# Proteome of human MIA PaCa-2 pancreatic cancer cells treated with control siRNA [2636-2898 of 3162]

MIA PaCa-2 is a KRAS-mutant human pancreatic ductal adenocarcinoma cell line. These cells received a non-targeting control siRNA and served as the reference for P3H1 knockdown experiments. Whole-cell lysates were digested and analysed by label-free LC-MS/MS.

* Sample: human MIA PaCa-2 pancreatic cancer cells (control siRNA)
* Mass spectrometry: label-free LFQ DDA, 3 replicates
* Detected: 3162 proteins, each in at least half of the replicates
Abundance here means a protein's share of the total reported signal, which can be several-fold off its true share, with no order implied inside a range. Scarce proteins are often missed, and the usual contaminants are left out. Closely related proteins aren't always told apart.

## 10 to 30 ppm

| Gene | Protein id | Protein name |
| --- | --- | --- |
| AAK1 | Q2M2I8 | AP2-associated protein kinase 1 |
| ABRAXAS2 | Q15018 | BRISC complex subunit Abraxas 2 |
| ACTR10 | Q9NZ32 | Actin-related protein 10 |
| ADA | P00813 | Adenosine deaminase |
| ADAM9 | Q13443 | Disintegrin and metalloproteinase domain-containing protein 9 |
| ADGRG6 | Q86SQ4 | Adhesion G-protein coupled receptor G6 |
| ADPGK | Q9BRR6 | ADP-dependent glucokinase |
| AKAP17A | Q02040 | A-kinase anchor protein 17A |
| ALDH6A1 | Q02252 | Methylmalonate-semialdehyde/malonate-semialdehyde dehydrogenase [acylating], mitochondrial |
| ALKBH5 | Q6P6C2 | RNA demethylase ALKBH5 |
| AMPD2 | Q01433 | AMP deaminase 2 |
| ANAPC7 | Q9UJX3 | Anaphase-promoting complex subunit 7 |
| APOBEC3B/APOBEC3A | Q9UH17 | DNA dC->dU-editing enzyme APOBEC-3B |
| ARAF | P10398 | Serine/threonine-protein kinase A-Raf |
| ARFGAP2 | Q8N6H7 | ADP-ribosylation factor GTPase-activating protein 2 |
| ARHGAP17 | Q68EM7 | Rho GTPase-activating protein 17 |
| ARHGEF7 | Q14155 | Rho guanine nucleotide exchange factor 7 |
| ARIH2 | O95376 | E3 ubiquitin-protein ligase ARIH2 |
| ARL4C | P56559 | ADP-ribosylation factor-like protein 4C |
| ASPSCR1 | Q9BZE9 | Tether containing UBX domain for GLUT4 |
| ATRX | P46100 | Transcriptional regulator ATRX |
| BAG5 | Q9UL15 | BAG family molecular chaperone regulator 5 |
| BAIAP2 | Q9UQB8 | BAR/IMD domain-containing adapter protein 2 |
| BAZ1A | Q9NRL2 | Bromodomain adjacent to zinc finger domain protein 1A |
| BCAR1 | P56945 | Breast cancer anti-estrogen resistance protein 1 |
| BCL10 | O95999 | B-cell lymphoma/leukemia 10 |
| BCL2L13 | Q9BXK5 | Bcl-2-like protein 13 |
| BNIP1 | Q12981 | Vesicle transport protein SEC20 |
| C9orf78 | Q9NZ63 | Splicing factor C9orf78 |
| CCDC134 | Q9H6E4 | Coiled-coil domain-containing protein 134 |
| CCDC51 | Q96ER9 | Mitochondrial potassium channel |
| CCDC59 | Q9P031 | Thyroid transcription factor 1-associated protein 26 |
| CCDC6 | Q16204 | Coiled-coil domain-containing protein 6 |
| CCDC71L | Q8N9Z2 | Coiled-coil domain-containing protein 71L |
| CCNK | O75909 | Cyclin-K |
| CCS | O14618 | Copper chaperone for superoxide dismutase |
| CD2AP | Q9Y5K6 | CD2-associated protein |
| CDK2 | P24941 | Cyclin-dependent kinase 2 |
| CDK4 | P11802 | Cyclin-dependent kinase 4 |
| CDK7 | P50613 | Cyclin-dependent kinase 7 |
| CHMP2B | Q9UQN3 | Charged multivesicular body protein 2b |
| CKAP2 | Q8WWK9 | Cytoskeleton-associated protein 2 |
| CLASP1 | Q7Z460 | CLIP-associating protein 1 |
| CMTR1 | Q8N1G2 | Cap-specific mRNA (nucleoside-2'-O-)-methyltransferase 1 |
| COG5 | Q9UP83 | Conserved oligomeric Golgi complex subunit 5 |
| COL6A1 | P12109 | Collagen alpha-1(VI) chain |
| CPSF4 | O95639 | Cleavage and polyadenylation specificity factor subunit 4 |
| CPT1A | P50416 | Carnitine O-palmitoyltransferase 1, liver isoform |
| CRISPLD2 | Q9H0B8 | Cysteine-rich secretory protein LCCL domain-containing 2 |
| CRLF3 | Q8IUI8 | Cytokine receptor-like factor 3 |
| CRNKL1 | Q9BZJ0 | Crooked neck-like protein 1 |
| CSRP2 | Q16527 | Cysteine and glycine-rich protein 2 |
| CTCF | P49711 | Transcriptional repressor CTCF |
| CUL5 | Q93034 | Cullin-5 |
| CYB5R1 | Q9UHQ9 | NADH-cytochrome b5 reductase 1 |
| DAG1 | Q14118 | Dystroglycan 1 |
| DCTD | P32321 | Deoxycytidylate deaminase |
| DCTN4 | Q9UJW0 | Dynactin subunit 4 |
| DDAH2 | O95865 | Putative hydrolase DDAH2 |
| DECR2 | Q9NUI1 | Peroxisomal 2,4-dienoyl-CoA reductase [(3E)-enoyl-CoA-producing] |
| DHRS7B | Q6IAN0 | Dehydrogenase/reductase SDR family member 7B |
| DHX38 | Q92620 | Pre-mRNA-splicing factor ATP-dependent RNA helicase PRP16 |
| DHX57 | Q6P158 | Putative ATP-dependent RNA helicase DHX57 |
| DIDO1 | Q9BTC0 | Death-inducer obliterator 1 |
| DNAJC19 | Q96DA6 | Mitochondrial import inner membrane translocase subunit TIM14 |
| DSG2 | Q14126 | Desmoglein-2 |
| ECD | O95905 | Protein ecdysoneless homolog |
| ECT2 | Q9H8V3 | Protein ECT2 |
| EGLN1 | Q9GZT9 | Egl nine homolog 1 |
| EP300/CREBBP | Q09472 | Histone acetyltransferase p300 |
| EPN1 | Q9Y6I3 | Epsin-1 |
| ERCC2 | P18074 | General transcription and DNA repair factor IIH helicase subunit XPD |
| ERCC3 | P19447 | General transcription and DNA repair factor IIH helicase/translocase subunit XPB |
| ERGIC1 | Q969X5 | Endoplasmic reticulum-Golgi intermediate compartment protein 1 |
| ERGIC3 | Q9Y282 | Endoplasmic reticulum-Golgi intermediate compartment protein 3 |
| FAH | P16930 | Fumarylacetoacetase |
| FHL2 | Q14192 | Four and a half LIM domains protein 2 |
| FN3KRP | Q9HA64 | Ketosamine-3-kinase |
| FNTA | P49354 | Protein farnesyltransferase/geranylgeranyltransferase type-1 subunit alpha |
| GATAD2A | Q86YP4 | Transcriptional repressor p66-alpha |
| GBF1 | Q92538 | Golgi-specific brefeldin A-resistance guanine nucleotide exchange factor 1 |
| GGA1 | Q9UJY5 | ADP-ribosylation factor-binding protein GGA1 |
| GLB1 | P16278 | Beta-galactosidase |
| GMPR2 | Q9P2T1 | GMP reductase 2 |
| GNG12 | Q9UBI6 | Guanine nucleotide-binding protein G(I)/G(S)/G(O) subunit gamma-12 |
| GNPAT | O15228 | Dihydroxyacetone phosphate acyltransferase |
| GOLGA5 | Q8TBA6 | Golgin subfamily A member 5 |
| GPR89B/GPR89A | P0CG08 | Golgi pH regulator B |
| GRAMD2B | Q96HH9 | GRAM domain-containing protein 2B |
| GRIPAP1 | Q4V328 | GRIP1-associated protein 1 |
| GTF2E1 | P29083 | General transcription factor IIE subunit 1 |
| GTF2H2C/GTF2H2 | Q6P1K8 | General transcription factor IIH subunit 2-like protein |
| GTF3C3 | Q9Y5Q9 | General transcription factor 3C polypeptide 3 |
| GTPBP1 | O00178 | GTP-binding protein 1 |
| HGH1 | Q9BTY7 | Protein HGH1 homolog |
| HINT2 | Q9BX68 | Adenosine 5'-monophosphoramidase HINT2 |
| HOOK3 | Q86VS8 | Protein Hook homolog 3 |
| HPF1 | Q9NWY4 | Histone PARylation factor 1 |
| HSD17B7 | P56937 | 3-keto-steroid reductase/17-beta-hydroxysteroid dehydrogenase 7 |
| HSDL1 | Q3SXM5 | Inactive hydroxysteroid dehydrogenase-like protein 1 |
| IKBIP | Q70UQ0 | Inhibitor of nuclear factor kappa-B kinase-interacting protein |
| IKBKG | Q9Y6K9 | NF-kappa-B essential modulator |
| INTS13 | Q9NVM9 | Integrator complex subunit 13 |
| KAT7 | O95251 | Histone acetyltransferase KAT7 |
| KIF22 | Q14807 | Kinesin-like protein KIF22 |
| KNSTRN | Q9Y448 | Small kinetochore-associated protein |
| KPNA3 | O00505 | Importin subunit alpha-4 |
| LEMD2 | Q8NC56 | LEM domain-containing protein 2 |
| LGMN | Q99538 | Legumain |
| LPCAT1 | Q8NF37 | Lysophosphatidylcholine acyltransferase 1 |
| LRCH3 | Q96II8 | DISP complex protein LRCH3 |
| LRRFIP2 | Q9Y608 | Leucine-rich repeat flightless-interacting protein 2 |
| MAGED2 | Q9UNF1 | Melanoma-associated antigen D2 |
| MAP1S | Q66K74 | Microtubule-associated protein 1S |
| MAPK3 | P27361 | Mitogen-activated protein kinase 3 |
| MARCKS | P29966 | Myristoylated alanine-rich C-kinase substrate |
| MARK3 | P27448 | MAP/microtubule affinity-regulating kinase 3 |
| MED20 | Q9H944 | Mediator of RNA polymerase II transcription subunit 20 |
| MEPCE | Q7L2J0 | 7SK snRNA methylphosphate capping enzyme |
| METTL5 | Q9NRN9 | rRNA N(6)-adenosine-methyltransferase METTL5 |
| MMS19 | Q96T76 | MMS19 nucleotide excision repair protein homolog |
| MON2 | Q7Z3U7 | Protein MON2 homolog |
| MORF4L1 | Q9UBU8 | Mortality factor 4-like protein 1 |
| MRPL40 | Q9NQ50 | Large ribosomal subunit protein mL40 |
| MRPS18B | Q9Y676 | Small ribosomal subunit protein mS40 |
| MSTO1 | Q9BUK6 | Protein misato homolog 1 |
| MTOR | P42345 | Serine/threonine-protein kinase mTOR |
| MTRR | Q9UBK8 | Methionine synthase reductase |
| MYO18A | Q92614 | Unconventional myosin-XVIIIa |
| MYPN | Q86TC9 | Myopalladin |
| NCOA5 | Q9HCD5 | Nuclear receptor coactivator 5 |
| NDUFAF7 | Q7L592 | Protein arginine methyltransferase NDUFAF7, mitochondrial |
| NDUFB3 | O43676 | NADH dehydrogenase [ubiquinone] 1 beta subcomplex subunit 3 |
| NDUFB4 | O95168 | NADH dehydrogenase [ubiquinone] 1 beta subcomplex subunit 4 |
| NDUFB5 | O43674 | NADH dehydrogenase [ubiquinone] 1 beta subcomplex subunit 5, mitochondrial |
| NDUFS4 | O43181 | NADH dehydrogenase [ubiquinone] iron-sulfur protein 4, mitochondrial |
| NECAP1 | Q8NC96 | Adaptin ear-binding coat-associated protein 1 |
| NELFE | P18615 | Negative elongation factor E |
| NFKB1 | P19838 | Nuclear factor NF-kappa-B p105 subunit |
| NKAP | Q8N5F7 | NF-kappa-B-activating protein |
| NOP9 | Q86U38 | Nucleolar protein 9 |
| NPEPL1 | Q8NDH3 | Probable aminopeptidase NPEPL1 |
| NPTN | Q9Y639 | Neuroplastin |
| NR2F1/NR2F2 | P10589 | COUP transcription factor 1 |
| NUDCD3 | Q8IVD9 | NudC domain-containing protein 3 |
| NUF2 | Q9BZD4 | Kinetochore protein Nuf2 |
| NUMBL | Q9Y6R0 | Numb-like protein |
| NUP188 | Q5SRE5 | Nucleoporin NUP188 |
| NUSAP1 | Q9BXS6 | Nucleolar and spindle-associated protein 1 |
| NVL | O15381 | Nuclear valosin-containing protein-like |
| OCRL | Q01968 | Inositol polyphosphate 5-phosphatase OCRL |
| ORC6 | Q9Y5N6 | Origin recognition complex subunit 6 |
| OSBPL3 | Q9H4L5 | Oxysterol-binding protein-related protein 3 |
| OSBPL8 | Q9BZF1 | Oxysterol-binding protein-related protein 8 |
| OTUD6B | Q8N6M0 | Deubiquitinase OTUD6B |
| OTULIN | Q96BN8 | Ubiquitin thioesterase otulin |
| OXSR1 | O95747 | Serine/threonine-protein kinase OSR1 |
| P3H3 | Q8IVL6 | Prolyl 3-hydroxylase 3 |
| PACSIN3 | Q9UKS6 | Protein kinase C and casein kinase substrate in neurons protein 3 |
| PANK4 | Q9NVE7 | 4'-phosphopantetheine phosphatase |
| PARVA | Q9NVD7 | Alpha-parvin |
| PC | P11498 | Pyruvate carboxylase, mitochondrial |
| PDE6D | O43924 | Retinal rod rhodopsin-sensitive cGMP 3',5'-cyclic phosphodiesterase subunit delta |
| PDLIM2 | Q96JY6 | PDZ and LIM domain protein 2 |
| PEX11B | O96011 | Peroxisomal membrane protein 11B |
| PEX19 | P40855 | Peroxisomal biogenesis factor 19 |
| PHIP | Q8WWQ0 | PH-interacting protein |
| PIK3C3 | Q8NEB9 | Phosphatidylinositol 3-kinase catalytic subunit type 3 |
| PINX1 | Q96BK5 | PIN2/TERF1-interacting telomerase inhibitor 1 |
| PIP4K2C | Q8TBX8 | Phosphatidylinositol 5-phosphate 4-kinase type-2 gamma |
| PIP4P1 | Q86T03 | Type 1 phosphatidylinositol 4,5-bisphosphate 4-phosphatase |
| PIP5K1A | Q99755 | Phosphatidylinositol 4-phosphate 5-kinase type-1 alpha |
| PLBD2 | Q8NHP8 | Putative phospholipase B-like 2 |
| PLS1 | Q14651 | Plastin-1 |
| PNISR | Q8TF01 | Arginine/serine-rich protein PNISR |
| PNPLA6 | Q8IY17 | Patatin-like phospholipase domain-containing protein 6 |
| POGLUT3 | Q7Z4H8 | Protein O-glucosyltransferase 3 |
| POGZ | Q7Z3K3 | Pogo transposable element with ZNF domain |
| POLD3 | Q15054 | DNA polymerase delta subunit 3 |
| POLR2M | Q6EEV4 | DNA-directed RNA polymerase II subunit GRINL1A, isoforms 4/5 |
| PON2 | Q15165 | Serum paraoxonase/arylesterase 2 |
| POP1 | Q99575 | Ribonucleases P/MRP protein subunit POP1 |
| PPHLN1 | Q8NEY8 | Periphilin-1 |
| PPP1R14B | Q96C90 | Protein phosphatase 1 regulatory subunit 14B |
| PPP1R8 | Q12972 | Nuclear inhibitor of protein phosphatase 1 |
| PPP2R5C | Q13362 | Serine/threonine-protein phosphatase 2A 56 kDa regulatory subunit gamma isoform |
| PPP3CB/PPP3CA | P16298 | Serine/threonine-protein phosphatase 2B catalytic subunit beta isoform |
| PREB | Q9HCU5 | Guanine nucleotide-exchange factor SEC12 |
| PSME4 | Q14997 | Proteasome activator complex subunit 4 |
| QTRT2 | Q9H974 | Queuine tRNA-ribosyltransferase accessory subunit 2 |
| RAB4A | P20338 | Ras-related protein Rab-4A |
| RB1 | P06400 | Retinoblastoma-associated protein |
| RBBP6 | Q7Z6E9 | E3 ubiquitin-protein ligase RBBP6 |
| RCL1 | Q9Y2P8 | RNA 3'-terminal phosphate cyclase-like protein |
| RDH13 | Q8NBN7 | Retinol dehydrogenase 13 |
| REXO4 | Q9GZR2 | RNA exonuclease 4 |
| RNASEH2B | Q5TBB1 | Ribonuclease H2 subunit B |
| RNF113A | O15541 | E3 ubiquitin-protein ligase RNF113A |
| RNF20 | Q5VTR2 | E3 ubiquitin-protein ligase BRE1A |
| RPF1 | Q9H9Y2 | Ribosome production factor 1 |
| RPRD2 | Q5VT52 | Regulation of nuclear pre-mRNA domain-containing protein 2 |
| SCLY | Q96I15 | Selenocysteine lyase |
| SCYL2 | Q6P3W7 | SCY1-like protein 2 |
| SDE2 | Q6IQ49 | Splicing regulator SDE2 |
| SEC16A | O15027 | Protein transport protein Sec16A |
| SHCBP1 | Q8NEM2 | SHC SH2 domain-binding protein 1 |
| SHPK | Q9UHJ6 | Sedoheptulokinase |
| SLC12A2 | P55011 | Solute carrier family 12 member 2 |
| SLC12A7 | Q9Y666 | Solute carrier family 12 member 7 |
| SLC35B2 | Q8TB61 | Adenosine 3'-phospho 5'-phosphosulfate transporter 1 |
| SMAD2 | Q15796 | Mothers against decapentaplegic homolog 2 |
| SNX17 | Q15036 | Sorting nexin-17 |
| SREK1 | Q8WXA9 | Splicing regulatory glutamine/lysine-rich protein 1 |
| SRGAP1 | Q7Z6B7 | SLIT-ROBO Rho GTPase-activating protein 1 |
| STEEP1 | Q9H5V9 | STING ER exit protein |
| STK17A | Q9UEE5 | Serine/threonine-protein kinase 17A |
| STMN3 | Q9NZ72 | Stathmin-3 |
| STRN4 | Q9NRL3 | Striatin-4 |
| TAF10 | Q12962 | Transcription initiation factor TFIID subunit 10 |
| TATDN1 | Q6P1N9 | Deoxyribonuclease TATDN1 |
| TBK1 | Q9UHD2 | Serine/threonine-protein kinase TBK1 |
| TERF2 | Q15554 | Telomeric repeat-binding factor 2 |
| THEM6 | Q8WUY1 | Protein THEM6 |
| THOC7 | Q6I9Y2 | THO complex subunit 7 |
| THUMPD3 | Q9BV44 | tRNA (guanine(6)-N(2))-methyltransferase THUMP3 |
| TIMMDC1 | Q9NPL8 | Complex I assembly factor TIMMDC1, mitochondrial |
| TJP1 | Q07157 | Tight junction protein 1 |
| TMEM11 | P17152 | Transmembrane protein 11, mitochondrial |
| TNKS1BP1 | Q9C0C2 | 182 kDa tankyrase-1-binding protein |
| TNS3 | Q68CZ2 | Tensin-3 |
| TOR1A | O14656 | Torsin-1A |
| TP53BP1 | Q12888 | TP53-binding protein 1 |
| TRAPPC1 | Q9Y5R8 | Trafficking protein particle complex subunit 1 |
| TRMT1L | Q7Z2T5 | tRNA (guanine(27)-N(2))-dimethyltransferase |
| TTC27 | Q6P3X3 | Tetratricopeptide repeat protein 27 |
| TTK | P33981 | Dual specificity protein kinase TTK |
| TXNL4A | P83876 | Thioredoxin-like protein 4A |
| TXNRD2 | Q9NNW7 | Thioredoxin reductase 2, mitochondrial |
| UBE3C | Q15386 | Ubiquitin-protein ligase E3C |
| UBE4A | Q14139 | Ubiquitin conjugation factor E4 A |
| UBL4A | P11441 | Ubiquitin-like protein 4A |
| UBXN4 | Q92575 | UBX domain-containing protein 4 |
| ULBP3 | Q9BZM4 | UL16-binding protein 3 |
| UNC45A | Q9H3U1 | Protein unc-45 homolog A |
| URB1 | O60287 | Nucleolar pre-ribosomal-associated protein 1 |
| URB2 | Q14146 | Unhealthy ribosome biogenesis protein 2 homolog |
| UTP25 | Q68CQ4 | U3 small nucleolar RNA-associated protein 25 homolog |
| VAMP7 | P51809 | Vesicle-associated membrane protein 7 |
| VPS25 | Q9BRG1 | Vacuolar protein-sorting-associated protein 25 |
| VPS4A | Q9UN37 | Vacuolar protein sorting-associated protein 4A |
| VTI1B | Q9UEU0 | Vesicle transport through interaction with t-SNAREs homolog 1B |
| WDR4 | P57081 | tRNA (guanine-N(7)-)-methyltransferase non-catalytic subunit WDR4 |
| WDR44 | Q5JSH3 | WD repeat-containing protein 44 |
| WDR6 | Q9NNW5 | tRNA (34-2'-O)-methyltransferase regulator WDR6 |
| XAB2 | Q9HCS7 | Pre-mRNA-splicing factor SYF1 |
| YLPM1 | P49750 | YLP motif-containing protein 1 |
| ZC3H11A | O75152 | Zinc finger CCCH domain-containing protein 11A |
| ZFYVE16 | Q7Z3T8 | Zinc finger FYVE domain-containing protein 16 |
| ZNF217 | O75362 | Zinc finger protein 217 |
| ZNF346 | Q9UL40 | Zinc finger protein 346 |
| ZNF384/ZNF362 | Q8TF68 | Zinc finger protein 384 |
| ZNF638 | Q14966 | Zinc finger protein 638 |
| ZW10 | O43264 | Centromere/kinetochore protein zw10 homolog |